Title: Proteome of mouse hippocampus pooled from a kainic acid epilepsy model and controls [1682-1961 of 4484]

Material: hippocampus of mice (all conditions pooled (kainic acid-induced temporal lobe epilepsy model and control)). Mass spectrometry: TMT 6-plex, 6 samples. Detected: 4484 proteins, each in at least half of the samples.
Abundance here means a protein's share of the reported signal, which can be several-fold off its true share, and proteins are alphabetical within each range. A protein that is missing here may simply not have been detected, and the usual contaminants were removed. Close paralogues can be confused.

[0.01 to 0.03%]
gene	accession	protein name
Aarsd1	Q3THG9	Alanyl-tRNA editing protein Aarsd1
Abi2	P62484	Abl interactor 2
Acaa1a/Acaa1b	Q921H8	3-ketoacyl-CoA thiolase A, peroxisomal
Acap2	Q6ZQK5	Arf-GAP with coiled-coil, ANK repeat and PH domain-containing protein 2
Acin1	Q9JIX8	Apoptotic chromatin condensation inducer in the nucleus
Acp1	Q9D358	Low molecular weight phosphotyrosine protein phosphatase
Adgrl1	Q80TR1	Adhesion G protein-coupled receptor L1
Adrm1	Q9JKV1	Proteasomal ubiquitin receptor ADRM1
Afdn	Q9QZQ1	Afadin
Agap1	Q8BXK8	Arf-GAP with GTPase, ANK repeat and PH domain-containing protein 1
Agpat3	Q9D517	1-acyl-sn-glycerol-3-phosphate acyltransferase gamma
Ak1	Q9R0Y5	Adenylate kinase isoenzyme 1
Akap12	Q9WTQ5	A-kinase anchor protein 12
Akr1e2	Q9DCT1	1,5-anhydro-D-fructose reductase
Alad	P10518	Delta-aminolevulinic acid dehydratase
Ap3m2	Q8R2R9	AP-3 complex subunit mu-2
Arfgef3	Q3UGY8	Brefeldin A-inhibited guanine nucleotide-exchange protein 3
Arfip2	Q8K221	Arfaptin-2
Arhgap32	Q811P8	Rho GTPase-activating protein 32
Arhgap39	P59281	Rho GTPase-activating protein 39
Arhgap5	P97393	Rho GTPase-activating protein 5
Arl3	Q9WUL7	ADP-ribosylation factor-like protein 3
Armc10	Q9D0L7	Armadillo repeat-containing protein 10
Asap1	Q9QWY8	Arf-GAP with SH3 domain, ANK repeat and PH domain-containing protein 1
Asap2	Q7SIG6	Arf-GAP with SH3 domain, ANK repeat and PH domain-containing protein 2
Atad1	Q9D5T0	Outer mitochondrial transmembrane helix translocase
Atcay	Q8BHE3	Caytaxin
Atp13a1	Q9EPE9	Endoplasmic reticulum transmembrane helix translocase
Atp2a3	Q64518	Sarcoplasmic/endoplasmic reticulum calcium ATPase 3
Atp5mf	P56135	ATP synthase F(0) complex subunit f, mitochondrial
Atp5pd	Q9DCX2	ATP synthase peripheral stalk subunit d, mitochondrial
Atp6v1g1	Q9CR51	V-type proton ATPase subunit G 1
Atpaf1	Q811I0	ATP synthase mitochondrial F1 complex assembly factor 1
Baiap3	Q80TT2	BAI1-associated protein 3
Bcas3	Q8CCN5	BCAS3 microtubule associated cell migration factor
Bcat1	P24288	Branched-chain-amino-acid aminotransferase, cytosolic
Bcr	Q6PAJ1	Breakpoint cluster region protein
C2cd2l	Q80X80	Phospholipid transfer protein C2CD2L
Cacna1a	P97445	Voltage-dependent P/Q-type calcium channel subunit alpha-1A
Cacng3	Q9JJV5	Voltage-dependent calcium channel gamma-3 subunit
Carhsp1	Q9CR86	Calcium-regulated heat stable protein 1
Cbln1	Q9R171	Cerebellin-1
Ccar2	Q8VDP4	Cell cycle and apoptosis regulator protein 2
Ccdc22	Q9JIG7	Coiled-coil domain-containing protein 22
Cd47	Q61735	Leukocyte surface antigen CD47
Cdh2	P15116	Cadherin-2
Celf4	Q7TSY6	CUGBP Elav-like family member 4
Cep170	Q6A065	Centrosomal protein of 170 kDa
Ces1c	P23953	Carboxylesterase 1C
Chgb	P16014	Secretogranin-1
Chm	Q9QXG2	Rab proteins geranylgeranyltransferase component A 1
Chmp2a	Q9DB34	Charged multivesicular body protein 2a
Chmp7	Q8R1T1	Charged multivesicular body protein 7
Ciapin1	Q8WTY4	Anamorsin
Clec2l	P0C7M9	C-type lectin domain family 2 member L
Clpp	O88696	ATP-dependent Clp protease proteolytic subunit, mitochondrial
Cluh	Q5SW19	Clustered mitochondria protein homolog
Cmbl	Q8R1G2	Carboxymethylenebutenolidase homolog
Cnn3	Q9DAW9	Calponin-3
Cnot1	Q6ZQ08	CCR4-NOT transcription complex subunit 1
Coa7	Q921H9	Cytochrome c oxidase assembly factor 7
Coasy	Q9DBL7	Bifunctional coenzyme A synthase
Comt	O88587	Catechol O-methyltransferase
Copg2	Q9QXK3	Coatomer subunit gamma-2
Cpne1	Q8C166	Copine-1
Cpne7	Q0VE82	Copine-7
Cpsf6	Q6NVF9	Cleavage and polyadenylation specificity factor subunit 6
Crkl	P47941	Crk-like protein
Csnk1g3	Q8C4X2	Casein kinase I isoform gamma-3
Csnk2b	P67871	Casein kinase II subunit beta
Cspg5	Q71M36	Chondroitin sulfate proteoglycan 5
Cst3	P21460	Cystatin-C
Cttnbp2	B9EJA2	Cortactin-binding protein 2
Dagla	Q6WQJ1	Diacylglycerol lipase-alpha
Dcps	Q9DAR7	m7GpppX diphosphatase
Ddx19a	Q61655	ATP-dependent RNA helicase DDX19A
Dhrs4	Q99LB2	Dehydrogenase/reductase SDR family member 4
Dis3l2	Q8CI75	DIS3-like exonuclease 2
Dlgap2	Q8BJ42	Disks large-associated protein 2
Dmd	P11531	Dystrophin
Dmxl1	Q6PNC0	DmX-like protein 1
Dnajb4	Q9D832	DnaJ homolog subfamily B member 4
Dnajc7	Q9QYI3	DnaJ homolog subfamily C member 7
Dnajc8	Q6NZB0	DnaJ homolog subfamily C member 8
Dock4	P59764	Dedicator of cytokinesis protein 4
Dtd1	Q9DD18	D-aminoacyl-tRNA deacylase 1
Dtymk	P97930	Thymidylate kinase
Dync1i2	O88487	Cytoplasmic dynein 1 intermediate chain 2
Ech1	O35459	Delta(3,5)-Delta(2,4)-dienoyl-CoA isomerase, mitochondrial
Ecpas	Q6PDI5	Proteasome adapter and scaffold protein ECM29
Ecsit	Q9QZH6	Evolutionarily conserved signaling intermediate in Toll pathway, mitochondrial
Eif3h	Q91WK2	Eukaryotic translation initiation factor 3 subunit H
Eif3j1/Eif3j2	Q3UGC7	Eukaryotic translation initiation factor 3 subunit J-A
Emb	P21995	Embigin
Endod1	Q8C522	Endonuclease domain-containing 1 protein
Epdr1	Q99M71	Mammalian ependymin-related protein 1
Ephx1	Q9D379	Epoxide hydrolase 1
Ergic1	Q9DC16	Endoplasmic reticulum-Golgi intermediate compartment protein 1
Ermn	Q5EBJ4	Ermin
Esyt1	Q3U7R1	Extended synaptotagmin-1
Ethe1	Q9DCM0	Persulfide dioxygenase ETHE1, mitochondrial
Evl	P70429	Ena/VASP-like protein
Fabp7	P51880	Fatty acid-binding protein, brain
Fahd1	Q8R0F8	Oxaloacetate tautomerase FAHD1, mitochondrial
FAM120A	Q6A0A9	Constitutive coactivator of PPAR-gamma-like protein 1
Fam162a	Q9D6U8	Protein FAM162A
Fam177a1	Q8BR63	Protein FAM177A1
Fbxl16	A2RT62	F-box/LRR-repeat protein 16
Fga	E9PV24	Fibrinogen alpha chain
Fkbp1a	P26883	Peptidyl-prolyl cis-trans isomerase FKBP1A
Fkbp3	Q62446	Peptidyl-prolyl cis-trans isomerase FKBP3
Flnb	Q80X90	Filamin-B
Fmr1	P35922	Fragile X messenger ribonucleoprotein 1
Galk1	Q9R0N0	Galactokinase
Gapvd1	Q6PAR5	GTPase-activating protein and VPS9 domain-containing protein 1
Gcdh	Q60759	Glutaryl-CoA dehydrogenase, mitochondrial
Gcsh	Q91WK5	Glycine cleavage system H protein, mitochondrial
Gfm1	Q8K0D5	Elongation factor G, mitochondrial
Gga3	Q8BMI3	ADP-ribosylation factor-binding protein GGA3
Gmfb	Q9CQI3	Glia maturation factor beta
Gnal	Q8CGK7	Guanine nucleotide-binding protein G(olf) subunit alpha
Gng13	Q9JMF3	Guanine nucleotide-binding protein G(I)/G(S)/G(O) subunit gamma-13
Gpc1	Q9QZF2	Glypican-1
Gria4	Q9Z2W8	Glutamate receptor 4
Grid2	Q61625	Glutamate receptor ionotropic, delta-2
Gstp1/Gstp2	P19157	Glutathione S-transferase P 1
Gtpbp1	O08582	GTP-binding protein 1
H2bu2/H2bc26/H2bc21	Q9D2U9	H2B.U histone 2
Hcfc1	Q61191	Host cell factor 1
Hdgfl2	Q3UMU9	Hepatoma-derived growth factor-related protein 2
Hint3	Q9CPS6	Adenosine 5'-monophosphoramidase HINT3
Hmgcs1	Q8JZK9	Hydroxymethylglutaryl-CoA synthase, cytoplasmic
Hnrnpul1	Q8VDM6	Heterogeneous nuclear ribonucleoprotein U-like protein 1
Homer3	Q99JP6	Homer protein homolog 3
Hsd17b10	O08756	3-hydroxyacyl-CoA dehydrogenase type-2
Htatsf1	Q8BGC0	17S U2 SnRNP complex component HTATSF1
Ilkap	Q8R0F6	Integrin-linked kinase-associated serine/threonine phosphatase 2C
Inpp1	P49442	Inositol polyphosphate 1-phosphatase
Iqsec3	Q3TES0	IQ motif and SEC7 domain-containing protein 3
Islr2	Q5RKR3	Immunoglobulin superfamily containing leucine-rich repeat protein 2
Itpa	Q9D892	Inosine triphosphate pyrophosphatase
Jam3	Q9D8B7	Junctional adhesion molecule C
Kalrn	A2CG49	Kalirin
Llgl1	Q80Y17	Lethal(2) giant larvae protein homolog 1
Lman1	Q9D0F3	Protein ERGIC-53
Lnpk	Q7TQ95	Endoplasmic reticulum junction formation protein lunapark
Lpgat1	Q91YX5	Acyl-CoA:lysophosphatidylglycerol acyltransferase 1
M6pr	P24668	Cation-dependent mannose-6-phosphate receptor
Magi2	Q9WVQ1	Membrane-associated guanylate kinase, WW and PDZ domain-containing protein 2
Map2k6	P70236	Dual specificity mitogen-activated protein kinase kinase 6
Marcksl1	P28667	MARCKS-related protein
Mccc2	Q3ULD5	Methylcrotonoyl-CoA carboxylase beta chain, mitochondrial
Micu1	Q8VCX5	Calcium uptake protein 1, mitochondrial
Mif	P34884	Macrophage migration inhibitory factor
Mpi	Q924M7	Mannose-6-phosphate isomerase
Mpst	Q99J99	3-mercaptopyruvate sulfurtransferase
Mrps22	Q9CXW2	Small ribosomal subunit protein mS22
Mtch2	Q791V5	Mitochondrial carrier homolog 2
Myadm	O35682	Myeloid-associated differentiation marker
Myl11	P97457	Myosin regulatory light chain 11
Ncald	Q91X97	Neurocalcin-delta
Nck2	O55033	Cytoplasmic protein NCK2
Ndufab1	Q9CR21	Acyl carrier protein, mitochondrial
Ndufs4	Q9CXZ1	NADH dehydrogenase [ubiquinone] iron-sulfur protein 4, mitochondrial
Nectin1	Q9JKF6	Nectin-1
Nedd4l	Q8CFI0	E3 ubiquitin-protein ligase NEDD4-like
Nenf	Q9CQ45	Neudesin
Neo1	P97798	Neogenin
Ngef	Q8CHT1	Ephexin-1
Nme3	Q9WV85	Nucleoside diphosphate kinase 3
Nmral1	Q8K2T1	NmrA-like family domain-containing protein 1
Nrbp2	Q91V36	Nuclear receptor-binding protein 2
Nrxn2	E9Q7X7	Neurexin-2
Nt5dc3	Q3UHB1	5'-nucleotidase domain-containing protein 3
Nudt11/Nudt10	P0C028	Diphosphoinositol polyphosphate phosphohydrolase 3-beta
Nutf2	P61971	Nuclear transport factor 2
Ociad2	Q9D8W7	OCIA domain-containing protein 2
Ogfr	Q99PG2	Opioid growth factor receptor
Pafah1b3	Q61205	Platelet-activating factor acetylhydrolase IB subunit alpha1
Pakap	O54931	PALM2-AKAP2 fusion protein
Pam16	Q9CQV1	Mitochondrial import inner membrane translocase subunit TIM16
Pcyox1	Q9CQF9	Prenylcysteine oxidase 1
Pdcd6	P12815	Programmed cell death protein 6
Pdpk1	Q9Z2A0	3-phosphoinositide-dependent protein kinase 1
Pdpr	Q7TSQ8	Pyruvate dehydrogenase phosphatase regulatory subunit, mitochondrial
Pef1	Q8BFY6	Peflin
Pex19	Q8VCI5	Peroxisomal biogenesis factor 19
Pfdn5	Q9WU28	Prefoldin subunit 5
Pfn2	Q9JJV2	Profilin-2
Pip4k2a	O70172	Phosphatidylinositol 5-phosphate 4-kinase type-2 alpha
Pithd1	Q8BWR2	PITH domain-containing protein 1
Pitpnm2	Q6ZPQ6	Membrane-associated phosphatidylinositol transfer protein 2
Plcd1	Q8R3B1	1-phosphatidylinositol 4,5-bisphosphate phosphodiesterase delta-1
Plcg1	Q62077	1-phosphatidylinositol 4,5-bisphosphate phosphodiesterase gamma-1
Plpp3	Q99JY8	Phospholipid phosphatase 3
Plxnc1	Q9QZC2	Plexin-C1
Pmpca	Q9DC61	Mitochondrial-processing peptidase subunit alpha
Ppib	P24369	Peptidyl-prolyl cis-trans isomerase B
Ppm1b	P36993	Protein phosphatase 1B
Ppp2r5a	Q6PD03	Serine/threonine-protein phosphatase 2A 56 kDa regulatory subunit alpha isoform
Ppp3r1	Q63810	Calcineurin subunit B type 1
Prex1	Q69ZK0	Phosphatidylinositol 3,4,5-trisphosphate-dependent Rac exchanger 1 protein
Prkar1b	P12849	cAMP-dependent protein kinase type I-beta regulatory subunit
Prl	P06879	Prolactin
Prrt3	Q6PE13	Proline-rich transmembrane protein 3
Prxl2b	Q9DB60	Prostamide/prostaglandin F synthase
Psme1	P97371	Proteasome activator complex subunit 1
Ptbp1	P17225	Polypyrimidine tract-binding protein 1
Ptgds	O09114	Prostaglandin-H2 D-isomerase
Ptgr3	Q8BGC4	Prostaglandin reductase-3
Ptpn23	Q6PB44	Tyrosine-protein phosphatase non-receptor type 23
Pycr3	Q9DCC4	Pyrroline-5-carboxylate reductase 3
Rab23	P35288	Ras-related protein Rab-23
Rab33a	P97950	Ras-related protein Rab-33A
Rab5c	P35278	Ras-related protein Rab-5C
Rap1b	Q99JI6	Ras-related protein Rap-1b
Rbbp4	Q60972	Histone-binding protein RBBP4
Rbfox2/Rbfox1	Q8BP71	RNA binding protein fox-1 homolog 2
Rgs14	P97492	Regulator of G-protein signaling 14
Rida	P52760	2-iminobutanoate/2-iminopropanoate deaminase
Rpe	Q8VEE0	Ribulose-phosphate 3-epimerase
Rpl18	P35980	Large ribosomal subunit protein eL18
Rpl27	P61358	Large ribosomal subunit protein eL27
Rpl37	Q9D823	Large ribosomal subunit protein eL37
Rps15a	P62245	Small ribosomal subunit protein uS8
Rps21	Q9CQR2	Small ribosomal subunit protein eS21
Rps23	P62267	Small ribosomal subunit protein uS12
Rptor	Q8K4Q0	Regulatory-associated protein of mTOR
Rsu1	Q01730	Ras suppressor protein 1
S100a5	P63084	Protein S100-A5
Sec23ip	Q6NZC7	SEC23-interacting protein
Sec62	Q8BU14	Translocation protein SEC62
Sema7a	Q9QUR8	Semaphorin-7A
Setd7	Q8VHL1	Histone-lysine N-methyltransferase SETD7
Sf1	Q64213	Splicing factor 1
Sh3bgrl2	Q8BG73	SH3 domain-binding glutamic acid-rich-like protein 2
Slc16a1	P53986	Monocarboxylate transporter 1
Slc1a4	O35874	Neutral amino acid transporter A
Slc1a6	O35544	Excitatory amino acid transporter 4
Slc25a23	Q6GQS1	Mitochondrial adenyl nucleotide antiporter SLC25A23
Slc32a1	O35633	Vesicular inhibitory amino acid transporter
Smpd3	Q9JJY3	Sphingomyelin phosphodiesterase 3
Snrk	Q8VDU5	SNF-related serine/threonine-protein kinase
Snx32	Q80ZJ7	Sorting nexin-32
Spcs2	Q9CYN2	Signal peptidase complex subunit 2
Stk39	Q9Z1W9	STE20/SPS1-related proline-alanine-rich protein kinase
Strn3	Q9ERG2	Striatin-3
Stt3b	Q3TDQ1	Dolichyl-diphosphooligosaccharide--protein glycosyltransferase subunit STT3B
Synpo	Q8CC35	Synaptopodin
Tbce	Q8CIV8	Tubulin-specific chaperone E
Tdrkh	Q80VL1	Tudor and KH domain-containing protein
Tfam	P40630	Transcription factor A, mitochondrial
Tinagl1	Q99JR5	Tubulointerstitial nephritis antigen-like
Tjp1	P39447	Tight junction protein 1
Tm9sf2	P58021	Transmembrane 9 superfamily member 2
Tm9sf3	Q9ET30	Transmembrane 9 superfamily member 3
Tmed10	Q9D1D4	Transmembrane emp24 domain-containing protein 10
Tmed9	Q99KF1	Transmembrane emp24 domain-containing protein 9
Tmem11	Q8BK08	Transmembrane protein 11, mitochondrial
Tmx3	Q8BXZ1	Protein disulfide-isomerase TMX3
Tomm22	Q9CPQ3	Mitochondrial import receptor subunit TOM22 homolog
Tomm5	B1AXP6	Mitochondrial import receptor subunit TOM5 homolog
Top2b	Q64511	DNA topoisomerase 2-beta
Trappc10	Q3TLI0	Trafficking protein particle complex subunit 10
Trappc2l	Q9JME7	Trafficking protein particle complex subunit 2-like protein
Trnt1	Q8K1J6	CCA tRNA nucleotidyltransferase 1, mitochondrial
Tsc22d1	P62500	TSC22 domain family protein 1
Tsfm	Q9CZR8	Elongation factor Ts, mitochondrial
Tsg101	Q61187	Tumor susceptibility gene 101 protein
Ttc9	Q3V038	Tetratricopeptide repeat protein 9A
Twf1	Q91YR1	Twinfilin-1
Txndc5	Q91W90	Thioredoxin domain-containing protein 5
Uba5	Q8VE47	Ubiquitin-like modifier-activating enzyme 5
Ube2z	Q3UE37	Ubiquitin-conjugating enzyme E2 Z
Uqcrq	Q9CQ69	Cytochrome b-c1 complex subunit 8
Vwa5a	Q99KC8	von Willebrand factor A domain-containing protein 5A
Wfs1	P56695	Wolframin
Wnk1	P83741	Serine/threonine-protein kinase WNK1
Wnk2	Q3UH66	Serine/threonine-protein kinase WNK2
Zzef1	Q5SSH7	Zinc finger ZZ-type and EF-hand domain-containing protein 1